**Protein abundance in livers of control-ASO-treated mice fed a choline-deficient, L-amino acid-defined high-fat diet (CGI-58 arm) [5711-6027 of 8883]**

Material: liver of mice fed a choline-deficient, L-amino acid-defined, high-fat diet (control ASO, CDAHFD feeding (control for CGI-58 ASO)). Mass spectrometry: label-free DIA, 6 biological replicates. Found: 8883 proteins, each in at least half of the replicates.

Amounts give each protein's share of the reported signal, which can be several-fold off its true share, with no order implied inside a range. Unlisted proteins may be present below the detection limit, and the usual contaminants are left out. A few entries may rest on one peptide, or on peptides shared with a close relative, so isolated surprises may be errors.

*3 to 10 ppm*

| gene name | protein |
| --- | --- |
| 9930111J21Rik1 | RIKEN cDNA 9930111J21 gene 1 |
| Abcb1a | ATP-dependent translocase ABCB1 |
| Abr | Active breakpoint cluster region-related protein |
| Ace/Ace3 | Angiotensin-converting enzyme |
| Adam17 | Disintegrin and metalloproteinase domain-containing protein 17 |
| Adprm | Manganese-dependent ADP-ribose/CDP-alcohol diphosphatase |
| Adra1b | Alpha-1B adrenergic receptor |
| Afg2b | ATPase family gene 2 protein homolog B |
| Aftph | Aftiphilin |
| Ak6 | Adenylate kinase isoenzyme 6 |
| Alas2 | 5-aminolevulinate synthase, erythroid-specific, mitochondrial |
| Alg6 | Dolichyl pyrophosphate Man9GlcNAc2 alpha-1,3-glucosyltransferase |
| Als2cl | ALS2 C-terminal-like protein |
| Anapc13 | Anaphase-promoting complex subunit 13 |
| Angptl4 | Angiopoietin-related protein 4 |
| Ankrd13a | Ankyrin repeat domain-containing protein 13A |
| Ano6 | Anoctamin-6 |
| Ap1s2 | AP-1 complex subunit sigma-2 |
| Ap4e1 | AP-4 complex subunit epsilon-1 |
| Apoc2 | Apolipoprotein C-II |
| App | Amyloid-beta precursor protein |
| Aqp4 | Aquaporin-4 |
| Arhgap18 | Rho GTPase-activating protein 18 |
| Arhgap30 | Rho GTPase-activating protein 30 |
| Arhgef16 | Rho guanine nucleotide exchange factor 16 |
| Arl15 | ADP-ribosylation factor-like protein 15 |
| Aspn | Asporin |
| Atad2 | ATPase family AAA domain-containing protein 2 |
| Atf7ip | Activating transcription factor 7-interacting protein 1 |
| Atp11b | Phospholipid-transporting ATPase IF |
| Atp2a3 | Sarcoplasmic/endoplasmic reticulum calcium ATPase 3 |
| Atp8a1 | Phospholipid-transporting ATPase IA |
| Atpsckmt | ATP synthase subunit C lysine N-methyltransferase |
| Atrn | Attractin |
| Avpr1a | Vasopressin V1a receptor |
| Bcar1 | Breast cancer anti-estrogen resistance protein 1 |
| Birc2 | Baculoviral IAP repeat-containing protein 2 |
| Bltp3b | Bridge-like lipid transfer protein family member 3B |
| Bms1 | BMS1 homolog, ribosome assembly protein (Yeast) |
| Brat1 | Integrator complex assembly factor BRAT1 |
| Brd3 | Bromodomain-containing protein 3 |
| C2cd5 | C2 domain-containing protein 5 |
| C5ar1 | C5a anaphylatoxin chemotactic receptor 1 |
| Ca5b | Carbonic anhydrase 5B, mitochondrial |
| Capn5 | Calpain-5 |
| Cblb | E3 ubiquitin-protein ligase CBL-B |
| Cbll1 | E3 ubiquitin-protein ligase Hakai |
| Cc2d1a | Coiled-coil and C2 domain-containing protein 1A |
| Cd14 | Monocyte differentiation antigen CD14 |
| Cd177 | CD177 antigen |
| Cd55b/Cd55 | Complement decay-accelerating factor transmembrane isoform |
| Cd59a | CD59A glycoprotein |
| Cd84 | SLAM family member 5 |
| Cdadc1 | Cytidine and dCMP deaminase domain-containing protein 1 |
| Cdh13 | Cadherin-13 |
| Cdkl5 | Cyclin-dependent kinase-like 5 |
| Cfhr1 | Complement factor H-related 1 |
| Cobl | Protein cordon-bleu |
| Col15a1 | Collagen alpha-1(XV) chain |
| Colec12 | Collectin-12 |
| Cox20 | Cytochrome c oxidase assembly protein COX20, mitochondrial |
| Cradd | Death domain-containing protein CRADD |
| Crppa | D-ribitol-5-phosphate cytidylyltransferase |
| Csnk1g2/Csnk1g1/Csnk1g3 | Casein kinase I isoform gamma-2 |
| Ctbp2 | C-terminal-binding protein 2 |
| Ctsg | Cathepsin G |
| Daxx | Death domain-associated protein 6 |
| Dcaf5 | DDB1- and CUL4-associated factor 5 |
| Ddx28 | Probable ATP-dependent RNA helicase DDX28 |
| Dennd4a | DENN/MADD domain containing 4A |
| Dhx40 | Probable ATP-dependent RNA helicase DHX40 |
| Dido1 | Death-inducer obliterator 1 |
| Dis3l | DIS3-like exonuclease 1 |
| Dlg3 | Disks large homolog 3 |
| Dmac2 | Distal membrane-arm assembly complex protein 2 |
| Dock5 | Dedicator of cytokinesis protein 5 |
| Dok2 | Docking protein 2 |
| Dolk | Dolichol kinase |
| Dph1 | 2-(3-amino-3-carboxypropyl)histidine synthase subunit 1 |
| Dph7 | Diphthine methyltransferase |
| Dusp28 | Dual specificity phosphatase 28 |
| Eef2k | Eukaryotic elongation factor 2 kinase |
| Elovl3 | Very long chain fatty acid elongase 3 |
| Elp4 | Elongator complex protein 4 |
| Endod1 | Endonuclease domain-containing 1 protein |
| Eogt | EGF domain-specific O-linked N-acetylglucosamine transferase |
| Ephb4 | Ephrin type-B receptor 4 |
| Ercc2 | General transcription and DNA repair factor IIH helicase subunit XPD |
| Etfbkmt | Electron transfer flavoprotein beta subunit lysine methyltransferase |
| Etnk1 | Ethanolamine kinase 1 |
| Exosc7 | Exosome complex exonuclease RRP42 |
| F830016B08Rik | Interferon-gamma-inducible GTPase Ifgga4 protein |
| Fam120b | Constitutive coactivator of peroxisome proliferator-activated receptor gamma |
| Fam20c | Extracellular serine/threonine protein kinase FAM20C |
| Fam234b | Protein FAM234B |
| Fbxo30 | F-box only protein 30 |
| Fcf1 | rRNA-processing protein FCF1 homolog |
| Fcgr4 | Low affinity immunoglobulin gamma Fc region receptor III-A |
| Fem1aa/Fem1al | Protein fem-1 homolog A-A |
| Ferry3 | FERRY endosomal RAB5 effector complex subunit 3 |
| Fhl3 | Four and a half LIM domains protein 3 |
| Fiz1 | Flt3-interacting zinc finger protein 1 |
| Flt4 | Vascular endothelial growth factor receptor 3 |
| Fra10ac1 | Protein FRA10AC1 homolog |
| Fut11 | GDP-fucose protein O-fucosyltransferase 4 |
| Fyb2 | FYN-binding protein 2 |
| Gcfc2 | Intron Large complex component GCFC2 |
| Gimd1 | GTPase IMAP family member GIMD1 |
| Gm50478 | Predicted gene, 50478 |
| Gna12 | Guanine nucleotide-binding protein subunit alpha-12 |
| Gnl3l | Guanine nucleotide-binding protein-like 3-like protein |
| Golga1 | Golgin subfamily A member 1 |
| Gpihbp1 | Glycosylphosphatidylinositol-anchored high density lipoprotein-binding protein 1 |
| Gpn1 | GPN-loop GTPase 1 |
| Gpnmb | Transmembrane glycoprotein NMB |
| Grwd1 | Glutamate-rich WD repeat-containing protein 1 |
| Gtf2a1 | Transcription initiation factor IIA subunit 1 |
| Gucy1a2 | guanylate cyclase |
| Gxylt1 | Glucoside xylosyltransferase 1 |
| H2-DMa | Class II histocompatibility antigen, M alpha chain |
| Hbb-bh1/Hbb-bh0 | Hemoglobin subunit beta-H1 |
| Hmg20a | High mobility group protein 20A |
| Hpf1 | Histone PARylation factor 1 |
| Hps5 | BLOC-2 complex member HPS5 |
| Hs6st3/Hs6st1 | Heparan-sulfate 6-O-sulfotransferase 3 |
| Hsbp1 | Heat shock factor-binding protein 1 |
| Ifi207 | Interferon activated gene 207 |
| Ighv5-9-1 | Immunoglobulin heavy variable 5-9-1 |
| Ighv9-2 | Immunoglobulin heavy variable V9-2 |
| Igkv2-109 | Ig kappa chain V-II region 17S29.1 |
| Igkv3-5 | Ig kappa chain V-III region PC 3741/TEPC 111 |
| Igkv3-7 | Ig kappa chain V-III region PC 2154 |
| Igkv6-13 | Immunoglobulin kappa variable 6-13 |
| Igkv9-120 | Immunoglobulin kappa chain variable 9-120 |
| Iglc1 | Ig lambda-1 chain C region |
| Impa2 | Inositol monophosphatase 2 |
| Ints15 | Integrator complex subunit 15 |
| Ints6 | Integrator complex subunit 6 |
| Ip6k1 | Inositol hexakisphosphate kinase 1 |
| Irf2bp1 | Interferon regulatory factor 2-binding protein 1 |
| Irs2 | Insulin receptor substrate 2 |
| Jmjd7 | Bifunctional peptidase and (3S)-lysyl hydroxylase Jmjd7 |
| Kdm2a | Lysine-specific demethylase 2A |
| Kifbp | KIF-binding protein |
| Lad1 | Ladinin-1 |
| Lig1 | DNA ligase 1 |
| Limd2 | LIM domain-containing protein 2 |
| Lipo3 | Lipase |
| Lrrc25 | Leucine-rich repeat-containing protein 25 |
| Lsm1 | U6 snRNA-associated Sm-like protein LSm1 |
| Ltv1 | Protein LTV1 homolog |
| Lyz2/Lyz1 | Lysozyme C-2 |
| Map3k7 | Mitogen-activated protein kinase kinase kinase 7 |
| Mapk8 | Mitogen-activated protein kinase 8 |
| Max | Protein max |
| Mblac1 | Metallo-beta-lactamase domain-containing protein 1 |
| Mdc1 | Mediator of DNA damage checkpoint protein 1 |
| Meaf6 | Chromatin modification-related protein MEAF6 |
| Med10 | Mediator of RNA polymerase II transcription subunit 10 |
| Mettl17 | Ribosome assembly protein METTL17, mitochondrial |
| Mettl2 | tRNA N(3)-cytidine methyltransferase METTL2 |
| Mettl9 | Protein-L-histidine N-pros-methyltransferase |
| Mier1 | Mesoderm induction early response protein 1 |
| Mindy2 | Ubiquitin carboxyl-terminal hydrolase MINDY-2 |
| Mkln1 | Muskelin |
| Mmrn2 | Multimerin-2 |
| Mon1a | Vacuolar fusion protein MON1 homolog A |
| Mphosph6 | M-phase phosphoprotein 6 |
| Mpp7 | MAGUK p55 subfamily member 7 |
| Mrps6 | Small ribosomal subunit protein bS6m |
| mt-Nd2 | NADH-ubiquinone oxidoreductase chain 2 |
| Mterf2 | Transcription termination factor 2, mitochondrial |
| Mterf4 | Transcription termination factor 4, mitochondrial |
| Mto1 | 5-taurinomethyluridine-[tRNA] synthase subunit MTO1, mitochondrial |
| Naa80 | N-alpha-acetyltransferase 80 |
| Nckipsd | NCK-interacting protein with SH3 domain |
| Ncoa2 | Nuclear receptor coactivator 2 |
| Ncor2/Ncor1 | Nuclear receptor corepressor 2 |
| Ndel1 | Nuclear distribution protein nudE-like 1 |
| Ndufaf5 | Arginine-hydroxylase NDUFAF5, mitochondrial |
| Nf1 | Neurofibromin |
| Nme6 | Nucleoside diphosphate kinase 6 |
| Nnt | NAD(P) transhydrogenase, mitochondrial |
| Nol6 | Nucleolar protein 6 |
| Nol8 | Nucleolar protein 8 |
| Nos1ap | Carboxyl-terminal PDZ ligand of neuronal nitric oxide synthase protein |
| Nosip | Nitric oxide synthase-interacting protein |
| Nox1 | NADPH oxidase 1 |
| Nsrp1 | Nuclear speckle splicing regulatory protein 1 |
| Ntan1 | Protein N-terminal asparagine amidohydrolase |
| Oaf | Out at first protein homolog |
| Ocrl | Inositol polyphosphate 5-phosphatase OCRL |
| Oma1 | Metalloendopeptidase OMA1, mitochondrial |
| Ormdl3/Ormdl2 | ORM1-like protein 3 |
| Otud7b | OTU domain-containing protein 7B |
| Pank2 | Pantothenate kinase 2, mitochondrial |
| Pcif1 | mRNA (2'-O-methyladenosine-N(6)-)-methyltransferase |
| Phospho2 | Pyridoxal phosphate phosphatase PHOSPHO2 |
| Pi4k2b | Phosphatidylinositol 4-kinase type 2-beta |
| Pip4p2 | Type 2 phosphatidylinositol 4,5-bisphosphate 4-phosphatase |
| Pla2r1 | Secretory phospholipase A2 receptor |
| Plekhg3 | Pleckstrin homology domain-containing family G member 3 |
| Plin4 | Perilipin-4 |
| Pls1 | Plastin-1 |
| Pms1 | PMS1 homolog 1, mismatch repair system component |
| Pop7 | Ribonuclease P protein subunit p20 |
| Ppcdc | Phosphopantothenoylcysteine decarboxylase |
| Prkg1 | cGMP-dependent protein kinase 1 |
| Prmt3 | Protein arginine N-methyltransferase 3 |
| Prmt9 | Protein arginine N-methyltransferase 9 |
| Pstpip2 | Proline-serine-threonine phosphatase-interacting protein 2 |
| Ptpn21 | Tyrosine-protein phosphatase non-receptor type 21 |
| Ptprg | Receptor-type tyrosine-protein phosphatase gamma |
| Pyroxd1 | Pyridine nucleotide-disulfide oxidoreductase domain-containing protein 1 |
| Pyroxd2 | Pyridine nucleotide-disulfide oxidoreductase domain-containing protein 2 |
| Q9CWU4 | UPF0690 protein C1orf52 homolog |
| Rab23 | Ras-related protein Rab-23 |
| Rab24 | Ras-related protein Rab-24 |
| Ralgapa2 | Ral GTPase-activating protein subunit alpha-2 |
| Ralgapb | Ral GTPase-activating protein subunit beta |
| Rapgef1 | Rap guanine nucleotide exchange factor (GEF) 1 |
| Rbfa | Putative ribosome-binding factor A, mitochondrial |
| Rbm28 | RNA-binding protein 28 |
| Rbsn | Rabenosyn-5 |
| Rcl1 | RNA 3'-terminal phosphate cyclase-like protein |
| Rcor1 | REST corepressor 1 |
| Rexo4 | RNA exonuclease 4 |
| Riox1 | Ribosomal oxygenase 1 |
| Rnf113a2 | Ring finger protein 113A2 |
| Rnf141 | RING finger protein 141 |
| Rogdi | Protein rogdi homolog |
| Rp2 | Protein XRP2 |
| Rpap1 | RNA polymerase II-associated protein 1 |
| Rpusd4 | Pseudouridylate synthase RPUSD4, mitochondrial |
| Rrp15 | RRP15-like protein |
| Samd4b | Protein Smaug homolog 2 |
| Sap30bp | SAP30-binding protein |
| Scap | Sterol regulatory element-binding protein cleavage-activating protein |
| Sdc1 | Syndecan-1 |
| Sdc4 | Syndecan-4 |
| Secisbp2 | Selenocysteine insertion sequence-binding protein 2 |
| Secisbp2l | Selenocysteine insertion sequence-binding protein 2-like |
| Setd2 | Histone-lysine N-methyltransferase SETD2 |
| Sfxn3 | Sideroflexin-3 |
| Sgsh | Heparan N-sulfatase |
| Slc12a9 | Solute carrier family 12 member 9 |
| Slc23a2 | Solute carrier family 23 member 2 |
| Slc25a51 | Mitochondrial nicotinamide adenine dinucleotide transporter SLC25A51 |
| Slc35a2 | UDP-galactose translocator |
| Slc35b4 | Nucleotide sugar transporter SLC35B4 |
| Slc36a1 | Proton-coupled amino acid transporter 1 |
| Slc3a1 | Amino acid transporter heavy chain SLC3A1 |
| Slc47a1 | Multidrug and toxin extrusion protein 1 |
| Smarcad1 | SWI/SNF-related matrix-associated actin-dependent regulator of chromatin subfamily A containing DEAD/H box 1 |
| Smarcal1 | SWI/SNF-related matrix-associated actin-dependent regulator of chromatin subfamily A-like protein 1 |
| Smc4 | Structural maintenance of chromosomes protein 4 |
| Smg7 | Nonsense-mediated mRNA decay factor SMG7 |
| Smim14 | Small integral membrane protein 14 |
| Snx10 | Sorting nexin-10 |
| Sort1 | Sortilin |
| Sowahc | Ankyrin repeat domain-containing protein SOWAHC |
| Sp1 | Transcription factor Sp1 |
| Spats2 | Spermatogenesis-associated serine-rich protein 2 |
| Spon2 | Spondin-2 |
| Ssh3 | Protein phosphatase Slingshot homolog 3 |
| Sting1 | Stimulator of interferon genes protein |
| Stk11 | Serine/threonine-protein kinase STK11 |
| Stradb | STE20-related kinase adapter protein beta |
| Stxbp5 | Syntaxin-binding protein 5 |
| Surf6 | Surfeit locus protein 6 |
| Syvn1 | E3 ubiquitin-protein ligase synoviolin |
| Szt2 | KICSTOR complex protein SZT2 |
| Tab1 | TGF-beta-activated kinase 1 and MAP3K7-binding protein 1 |
| Tacc2 | Transforming acidic coiled-coil-containing protein 2 |
| Taf7 | Transcription initiation factor TFIID subunit 7 |
| Tdg | G/T mismatch-specific thymine DNA glycosylase |
| Tigar | Fructose-2,6-bisphosphatase TIGAR |
| Tmem181a | Transmembrane protein 181A |
| Tmem263 | Transmembrane protein 263 |
| Tmem86b | Lysoplasmalogenase TMEM86B |
| Tmem87b | Transmembrane protein 87B |
| Tom1l1 | TOM1-like protein 1 |
| Tp53bp1 | TP53-binding protein 1 |
| Tprg1l | Tumor protein p63-regulated gene 1-like protein |
| Tra2b | Transformer-2 protein homolog beta |
| Trim2 | Tripartite motif-containing protein 2 |
| Trip13 | Pachytene checkpoint protein 2 homolog |
| Trp53i11 | Tumor protein p53-inducible protein 11 |
| Tsc22d2 | TSC22 domain family protein 2 |
| Ttc33 | Tetratricopeptide repeat protein 33 |
| Ttc7b | Tetratricopeptide repeat protein 7B |
| Tubb2b | Tubulin beta-2B chain |
| Ubr7 | Putative E3 ubiquitin-protein ligase UBR7 |
| Uqcc5 | Ubiquinol-cytochrome c reductase complex assembly factor 5 |
| Urb2 | URB2 ribosome biogenesis 2 homolog (S. cerevisiae) |
| Usp3 | Ubiquitin carboxyl-terminal hydrolase 3 |
| Usp38 | Ubiquitin carboxyl-terminal hydrolase 38 |
| Usp40 | Ubiquitin carboxyl-terminal hydrolase 40 |
| Utp14a | U3 small nucleolar RNA-associated protein 14 homolog A |
| Utp3 | Something about silencing protein 10 |
| Uxt | Protein UXT |
| Vps37b | Vacuolar protein sorting-associated protein 37B |
| Wac | WW domain-containing adapter protein with coiled-coil |
| Wbp4 | WW domain-binding protein 4 |
| Wfs1 | Wolframin |
| Wipi1 | WD repeat domain phosphoinositide-interacting protein 1 |
| Wwp2/Wwp1 | NEDD4-like E3 ubiquitin-protein ligase WWP2 |
| Yrdc | Threonylcarbamoyl-AMP synthase |
| Zc3h7a | Zinc finger CCCH type containing 7 A |
| Zdhhc13 | Palmitoyltransferase ZDHHC13 |
| Zdhhc17 | Palmitoyltransferase ZDHHC17 |
| Zer1 | Protein zer-1 homolog |
| Zmiz1 | Zinc finger MIZ domain-containing protein 1 |
| Zmynd11 | Zinc finger MYND domain-containing protein 11 |
| Znf592 | Zinc finger protein 592 |
| Znf787 | Zinc finger protein 787 |
| Zyg11b | Protein zyg-11 homolog B |